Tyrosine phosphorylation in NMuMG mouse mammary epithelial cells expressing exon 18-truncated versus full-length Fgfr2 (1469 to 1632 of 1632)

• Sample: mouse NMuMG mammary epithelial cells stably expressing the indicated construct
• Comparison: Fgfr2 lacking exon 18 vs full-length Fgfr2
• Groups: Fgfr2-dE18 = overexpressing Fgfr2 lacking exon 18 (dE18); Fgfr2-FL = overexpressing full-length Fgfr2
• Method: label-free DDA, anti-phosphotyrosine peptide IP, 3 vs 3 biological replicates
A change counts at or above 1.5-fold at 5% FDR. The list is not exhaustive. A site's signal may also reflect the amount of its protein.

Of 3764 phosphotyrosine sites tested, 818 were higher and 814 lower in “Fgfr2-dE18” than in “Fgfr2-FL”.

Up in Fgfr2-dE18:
Alpha-enolase (Eno1 Y189) [P17182]: 1.7×, 3/3 agree; Pyridoxal phosphate homeostasis protein (Plpbp Y252) [Q9Z2Y8]: 1.7×, 3/3 agree; Cysteine desulfurase (Nfs1 Y230) [Q9Z1J3]: 1.7×, 3/3 agree; Perilipin-2 (Plin2 Y40) [P43883]: 1.7×, 3/3 agree; Ubiquitin-like modifier-activating enzyme 1 (Uba1 Y873) [Q02053]: 1.7×, 3/3 agree; 14-3-3 protein zeta/delta (Ywhaz Y125) [P63101]: 1.7×, 2/2 agree; Perilipin-3 (Plin3 Y95) [Q9DBG5]: 1.7×, 3/3 agree; Tubulin-specific chaperone A (Tbca Y48) [P48428]: 1.7×, 3/3 agree; WD repeat-containing protein 44 (Wdr44 Y621) [Q6NVE8]: 1.7×, 3/3 agree; Cytospin-A (Specc1l Y909) [Q2KN98]: 1.7×, 3/3 agree; Poly(ADP-ribose) glycohydrolase (Parg Y143) [O88622]: 1.7×, 3/3 agree; Proliferation-associated protein 2G4 (Pa2g4 Y255) [P50580]: 1.7×, 3/3 agree; Fibroblast growth factor receptor substrate 2 (Frs2 Y306) [Q8C180]: 1.7×, 3/3 agree; Cell death regulator Aven (Aven Y165) [Q9D9K3]: 1.7×, 3/3 agree; Heterogeneous nuclear ribonucleoprotein K (Hnrnpk Y458) [P61979]: 1.7×, 3/3 agree; Fractalkine (Cx3cl1 Y390) [O35188]: 1.7×, 3/3 agree; Zinc finger protein 330 (Znf330 Y252) [Q922H9]: 1.7×, 3/3 agree; Phosphatidylinositol 4-phosphate 3-kinase C2 domain-containing subunit alpha (Pik3c2a Y1595) [Q61194]: 1.7×, 3/3 agree.
Dynactin subunit 2 (Dctn2 Y6) [Q99KJ8]: 1.7×, 3/3 agree; Carnosine N-methyltransferase (Carnmt1 Y245) [Q80UY1]: 1.7×, 3/3 agree; Adenylate kinase 2, mitochondrial (Ak2 Y190) [Q9WTP6]: 1.7×, 3/3 agree; Phosphatidylinositol 4-kinase type 2-beta (Pi4k2b Y256) [Q8CBQ5]: 1.6×, 3/3 agree; Vacuolar protein sorting-associated protein 29 (Vps29 Y69) [Q9QZ88]: 1.6×, 3/3 agree; Coronin-1C (Coro1c Y394) [Q9WUM4]: 1.6×, 3/3 agree; Ras-related protein Rab-13 (Rab13 Y37) [Q9DD03]: 1.6×, 3/3 agree; V-type proton ATPase subunit C 1 (Atp6v1c1 Y143) [Q9Z1G3]: 1.6×, 3/3 agree; H(+)/Cl(-) exchange transporter 6 (Clcn6 Y48) [O35454]: 1.6×, 2/2 agree; Catenin delta-1 (Ctnnd1 Y395) [P30999]: 1.6×, 3/3 agree; Angiomotin (Amot Y119) [Q8VHG2]: 1.6×, 3/3 agree; Perilipin-2 (Plin2 Y42) [P43883]: 1.6×, 3/3 agree; Ubiquitin-like modifier-activating enzyme 1 (Uba1 Y55) [Q02053]: 1.6×, 2/2 agree; Adenosylhomocysteinase (Ahcy Y193) [P50247]: 1.6×, 2/2 agree; Protein 4.1 (Epb41 Y654) [P48193]: 1.6×, 3/3 agree; Clathrin heavy chain 1 (Cltc Y1096) [Q68FD5]: 1.6×, 3/3 agree; Lysosomal-associated transmembrane protein 4A (Laptm4a Y201) [Q60961]: 1.6×, 2/2 agree; PH and SEC7 domain-containing protein 3 (Psd3 Y582) [Q2PFD7]: 1.6×, 3/3 agree.
Ankyrin repeat domain-containing protein 17 (Ankrd17 Y884) [Q99NH0]: 1.6×, 3/3 agree; Gamma-secretase subunit APH-1A (Aph1a Y256) [Q8BVF7]: 1.6×, 3/3 agree; ATP-citrate synthase (Acly Y131) [Q91V92]: 1.6×, 3/3 agree; ATP-citrate synthase (Acly Y1074) [Q91V92]: 1.6×, 2/2 agree; NSFL1 cofactor p47 (Nsfl1c Y95) [Q9CZ44]: 1.6×, 3/3 agree; TOM1-like protein 2 (Tom1l2 Y404) [Q5SRX1]: 1.6×, 3/3 agree; Solute carrier organic anion transporter family member 3A1 (Slco3a1 Y309) [Q8R3L5]: 1.6×, 3/3 agree; Neuron navigator 1 (Nav1 Y489) [Q8CH77]: 1.6×, 3/3 agree; Sprouty-related, EVH1 domain-containing protein 1 (Spred1 Y295) [Q924S8]: 1.6×, 2/2 agree; Sodium-dependent phosphate transporter 2 (Slc20a2 Y424) [Q80UP8]: 1.6×, 3/3 agree; Histone deacetylase 1 (Hdac1 Y221) [O09106]: 1.6×, 3/3 agree; Eukaryotic translation initiation factor 3 subunit L (Eif3l Y539) [Q8QZY1]: 1.6×, 3/3 agree; Emerin (Emd Y155) [O08579]: 1.6×, 3/3 agree; Choline/ethanolamine transporter FLVCR1 (Flvcr1 Y22) [B2RXV4]: 1.6×, 3/3 agree; Fanconi anemia group J protein homolog (Brip1 Y355) [Q5SXJ3]: 1.6×, 3/3 agree; Eukaryotic translation initiation factor 3 subunit G (Eif3g Y70) [Q9Z1D1]: 1.6×, 2/2 agree; A-kinase anchor protein 10, mitochondrial (Akap10 Y113) [O88845]: 1.6×, 2/2 agree; Teneurin-3 (Tenm3 Y41) [Q9WTS6]: 1.6×, 3/3 agree.
Anthrax toxin receptor 2 (Antxr2 Y380) [Q6DFX2]: 1.6×, 2/2 agree; Anoctamin-1 (Ano1 Y7) [Q8BHY3]: 1.6×, 3/3 agree; Anthrax toxin receptor 2 (Antxr2 Y381) [Q6DFX2]: 1.6×, 3/3 agree; 1-phosphatidylinositol 3-phosphate 5-kinase (Pikfyve Y1771) [Q9Z1T6]: 1.6×, 3/3 agree; cAMP-regulated phosphoprotein 19 (Arpp19 Y65) [P56212]: 1.6×, 3/3 agree; Long-chain-fatty-acid--CoA ligase 4 (Acsl4 Y382) [Q9QUJ7]: 1.6×, 2/2 agree; Phosphatase and actin regulator 4 (Phactr4 Y639) [Q501J7]: 1.6×, 3/3 agree; Vacuolar protein sorting-associated protein 26B (Vps26b Y37) [Q8C0E2]: 1.6×, 3/3 agree; Small vasohibin-binding protein (Svbp Y40) [Q99LQ4]: 1.6×, 3/3 agree; ADP/ATP translocase 2 (Slc25a5 Y165) [P51881]: 1.6×, 2/2 agree; Protein transport protein Sec61 subunit alpha isoform 1 (Sec61a1 Y276) [P61620]: 1.6×, 2/2 agree; Cofilin-1 (Cfl1 Y82) [P18760]: 1.6×, 3/3 agree; Plectin (Plec Y3369) [Q9QXS1]: 1.6×, 3/3 agree; Echinoderm microtubule-associated protein-like 1 (Eml1 Y185) [Q05BC3]: 1.5×, 3/3 agree; ERBB receptor feedback inhibitor 1 (Errfi1 Y297) [Q99JZ7]: 1.5×, 3/3 agree; Ribose-phosphate pyrophosphokinase 2 (Prps2 Y245) [Q9CS42]: 1.5×, 3/3 agree; Small ribosomal subunit protein eS1 (Rps3a Y205) [P97351]: 1.5×, 3/3 agree; RNA-binding protein Raly (Raly Y57) [Q64012]: 1.5×, 3/3 agree.
ATP synthase peripheral stalk subunit d, mitochondrial (Atp5pd Y152) [Q9DCX2]: 1.5×, 3/3 agree; Synaptosomal-associated protein 29 (Snap29 Y160) [Q9ERB0]: 1.5×, 3/3 agree; Glutathione peroxidase 1 (Gpx1 Y147) [P11352]: 1.5×, 3/3 agree; Activator of 90 kDa heat shock protein ATPase homolog 1 (Ahsa1 Y322) [Q8BK64]: 1.5×, 3/3 agree.

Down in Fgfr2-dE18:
Eukaryotic translation initiation factor 3 subunit A (Eif3a Y72) [P23116]: 1.7×, 2/2 agree; Talin-1 (Tln1 Y436) [P26039]: 1.7×, 3/3 agree; Receptor-type tyrosine-protein phosphatase S (Ptprs Y1623) [B0V2N1]: 1.7×, 2/2 agree; Transmembrane protein 168 (Tmem168 Y563) [Q91VX9]: 1.7×, 3/3 agree; Protein phosphatase 1 regulatory subunit 12A (Ppp1r12a Y760) [Q9DBR7]: 1.7×, 3/3 agree; Coatomer subunit alpha (Copa Y579) [Q8CIE6]: 1.7×, 2/2 agree; Tyrosine-protein kinase Yes (Yes1 Y444) [Q04736]: 1.7×, 3/3 agree; Prolyl-tRNA synthetase associated domain-containing protein 1 (Prorsd1 Y60) [Q9D820]: 1.7×, 3/3 agree; Endoplasmic reticulum transmembrane helix translocase (Atp13a1 Y176) [Q9EPE9]: 1.7×, 2/2 agree; Pleckstrin homology domain-containing family A member 7 (Plekha7 Y1008) [Q3UIL6]: 1.7×, 3/3 agree; Annexin A5 (Anxa5 Y92) [P48036]: 1.7×, 3/3 agree; Solute carrier family 41 member 2 (Slc41a2 Y113) [Q8BYR8]: 1.7×, 3/3 agree; Protein YIF1A (Yif1a Y3) [Q91XB7]: 1.7×, 3/3 agree; Pumilio homolog 1 (Pum1 Y1170) [Q80U78]: 1.7×, 2/2 agree; Mitochondrial import inner membrane translocase subunit Tim10 (Timm10 Y58) [P62073]: 1.7×, 3/3 agree; SAM and SH3 domain-containing protein 1 (Sash1 Y563) [P59808]: 1.7×, 2/2 agree; Cofilin-1 (Cfl1 Y85) [P18760]: 1.7×, 3/3 agree; Isochorismatase domain-containing protein 1 (Isoc1 Y131) [Q91V64]: 1.7×, 2/2 agree; Syntaxin-11 (Stx11 Y132) [Q9D3G5]: 1.7×, 2/2 agree.
Golgi resident protein GCP60 (Acbd3 Y489) [Q8BMP6]: 1.7×, 2/2 agree; Activin receptor type-2A (Acvr2a Y215) [P27038]: 1.7×, 3/3 agree; Myosin-9 (Myh9 Y933) [Q8VDD5]: 1.7×, 2/2 agree; GRB2-associated-binding protein 2 (Gab2 Y290) [Q9Z1S8]: 1.7×, 3/3 agree; LIM domain-containing protein 1 (Limd1 Y223) [Q9QXD8]: 1.7×, 2/2 agree; GTPase Era, mitochondrial (Eral1 Y7) [Q9CZU4]: 1.7×, 2/2 agree; Tyrosine-protein kinase receptor UFO (Axl Y696) [Q00993]: 1.6×, 3/3 agree; Interferon alpha/beta receptor 1 (Ifnar1 Y576) [P33896]: 1.6×, 3/3 agree; GRIP and coiled-coil domain-containing protein 1 (Gcc1 Y480) [Q9D4H2]: 1.6×, 3/3 agree; Histone H2B type 1-C/E/G (H2bc4 Y41) [Q6ZWY9]: 1.6×, 3/3 agree; Aspartoacylase (Aspa Y63) [Q8R3P0]: 1.6×, 3/3 agree; Semaphorin-4B (Sema4b Y773) [Q62179]: 1.6×, 3/3 agree; Golgin-45 (Blzf1 Y178) [Q8R2X8]: 1.6×, 3/3 agree; Kinesin-like protein KIF1C (Kif1c Y1059) [O35071]: 1.6×, 3/3 agree; Centrosomal protein of 89 kDa (Cep89 Y154) [Q9CZX2]: 1.6×, 2/2 agree; NEDD4-like E3 ubiquitin-protein ligase WWP2 (Wwp2 Y365) [Q9DBH0]: 1.6×, 3/3 agree; WD repeat-containing protein 1 (Wdr1 Y96) [O88342]: 1.6×, 3/3 agree; Myoferlin (Myof Y1822) [Q69ZN7]: 1.6×, 3/3 agree; Fgfr2-Bicc1-T2A-Puro Y212: 1.6×, 3/3 agree.
Annexin A11 (Anxa11 Y480) [P97384]: 1.6×, 3/3 agree; Cofilin-1 (Cfl1 Y89) [P18760]: 1.6×, 3/3 agree; Palmitoyltransferase ZDHHC8 (Zdhhc8 Y91) [Q5Y5T5]: 1.6×, 3/3 agree; Myoferlin (Myof Y1612) [Q69ZN7]: 1.6×, 3/3 agree; Myoferlin (Myof Y785) [Q69ZN7]: 1.6×, 3/3 agree; Myocardial zonula adherens protein (Myzap Y453) [Q3UIJ9]: 1.6×, 3/3 agree; Abl interactor 1 (Abi1 Y428) [Q8CBW3]: 1.6×, 3/3 agree; Probable phospholipid-transporting ATPase IIB (Atp9b Y8) [P98195]: 1.6×, 2/2 agree; Mitogen-activated protein kinase kinase kinase kinase 3 (Map4k3 Y509) [Q99JP0]: 1.6×, 2/2 agree; Tyrosine-protein kinase receptor UFO (Axl Y697) [Q00993]: 1.6×, 3/3 agree; Filamin-C (Flnc Y2684) [Q8VHX6]: 1.6×, 3/3 agree; Docking protein 1 (Dok1 Y314) [P97465]: 1.6×, 3/3 agree; Thioredoxin reductase 1, cytoplasmic (Txnrd1 Y241) [Q9JMH6]: 1.6×, 2/2 agree; Kin of IRRE-like protein 1 (Kirrel1 Y657) [Q80W68]: 1.6×, 3/3 agree; Phosphoserine aminotransferase (Psat1 Y346) [Q99K85]: 1.6×, 3/3 agree; Four and a half LIM domains protein 2 (Fhl2 Y158) [O70433]: 1.6×, 3/3 agree; Lipoma-preferred partner homolog (Lpp Y298) [Q8BFW7]: 1.6×, 3/3 agree; Carboxypeptidase D (Cpd Y1341) [O89001]: 1.6×, 3/3 agree; Tyrosine-protein phosphatase non-receptor type 6 (Ptpn6 Y276) [P29351]: 1.6×, 3/3 agree.
Growth factor receptor-bound protein 2 (Grb2 Y209) [Q60631]: 1.6×, 3/3 agree; Solute carrier family 35 member E1 (Slc35e1 Y402) [Q8CD26]: 1.6×, 3/3 agree; Kin of IRRE-like protein 1 (Kirrel1 Y777) [Q80W68]: 1.6×, 3/3 agree; Alpha-endosulfine (Ensa Y41) [P60840]: 1.6×, 3/3 agree; Anoctamin-8 (Ano8 Y311) [Q6PB70]: 1.6×, 3/3 agree; FAS-associated factor 2 (Faf2 Y79) [Q3TDN2]: 1.6×, 3/3 agree; Cyclin-G-associated kinase (Gak Y401) [Q99KY4]: 1.6×, 2/2 agree; Rho-associated protein kinase 1 (Rock1 Y1142) [P70335]: 1.6×, 3/3 agree; Protein tweety homolog 3 (Ttyh3 Y509) [Q6P5F7]: 1.6×, 3/3 agree; Ragulator complex protein LAMTOR1 (Lamtor1 Y40) [Q9CQ22]: 1.6×, 3/3 agree; Plexin-D1 (Plxnd1 Y1367) [Q3UH93]: 1.6×, 2/2 agree; Plasma membrane calcium-transporting ATPase 1 (Atp2b1 Y57) [G5E829]: 1.6×, 3/3 agree; Exosome complex component MTR3 (Exosc6 Y40) [Q8BTW3]: 1.6×, 3/3 agree; Tyrosine-protein kinase receptor UFO (Axl Y475) [Q00993]: 1.6×, 3/3 agree; USP6 N-terminal-like protein (Usp6nl Y674) [Q80XC3]: 1.5×, 3/3 agree; Phosphatidylcholine:ceramide cholinephosphotransferase 2 (Sgms2 Y24) [Q9D4B1]: 1.5×, 3/3 agree; ADP/ATP translocase 2 (Slc25a5 Y95) [P51881]: 1.5×, 3/3 agree; Keratin, type I cytoskeletal 19 (Krt19 Y394) [P19001]: 1.5×, 3/3 agree; Tyrosine-protein kinase CSK (Csk Y18) [P41241]: 1.5×, 3/3 agree.
NEDD4-like E3 ubiquitin-protein ligase WWP2 (Wwp2 Y348) [Q9DBH0]: 1.5×, 2/2 agree; RNA binding motif protein, X-linked-like-1 (Rbmxl1 Y211) [Q91VM5]: 1.5×, 2/2 agree; Heterogeneous nuclear ribonucleoprotein A3 (Hnrnpa3 Y361) [Q8BG05]: 1.5×, 3/3 agree; Heat shock 70 kDa protein 4 (Hspa4 Y336) [Q61316]: 1.5×, 3/3 agree; Integrin alpha-7 (Itga7 Y1120) [Q61738]: 1.5×, 3/3 agree; Phosphatidylinositol 3-kinase regulatory subunit alpha (Pik3r1 Y657) [P26450]: 1.5×, 3/3 agree; Adhesion G protein-coupled receptor E5 (Adgre5 Y793) [Q9Z0M6]: 1.5×, 3/3 agree; Heat shock 70 kDa protein 4L (Hspa4l Y639) [P48722]: 1.5×, 2/2 agree; Heat shock protein HSP 90-beta (Hsp90ab1 Y301) [P11499]: 1.5×, 2/2 agree; Eukaryotic initiation factor 4A-I (Eif4a1 Y48) [P60843]: 1.5×, 3/3 agree; ATP-dependent RNA helicase DHX29 (Dhx29 Y65) [Q6PGC1]: 1.5×, 3/3 agree; Eukaryotic translation initiation factor 4 gamma 2 (Eif4g2 Y29) [Q62448]: 1.5×, 3/3 agree.